## Vacuolar protein sorting-associated protein 51 homolog (VPS51) in Sus scrofa

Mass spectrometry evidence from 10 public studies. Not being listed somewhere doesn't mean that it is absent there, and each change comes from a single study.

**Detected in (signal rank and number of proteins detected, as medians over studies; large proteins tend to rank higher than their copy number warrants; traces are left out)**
- pancreas [no. 2000 of 6500 (2 studies, 1600 to 2500)]
- caudate nucleus [no. 1800 of 5100 (1 study)]
- cecum [no. 1700 of 3500 (1 study)]
- cerebral cortex [no. 2000 of 4600 (1 study)]
- pancreatic ductal organoids [no. 2800 of 8300 (1 study)]
- pituitary gland [no. 2600 of 6400 (1 study)]
- granulosa cells [no. 2200 of 4300 (1 study)]
- lung [no. 2900 of 6100 (1 study)]
- kidney [no. 2300 of 3300 (1 study)]
- anterior pituitary cells [no. 4100 of 6400 (1 study)]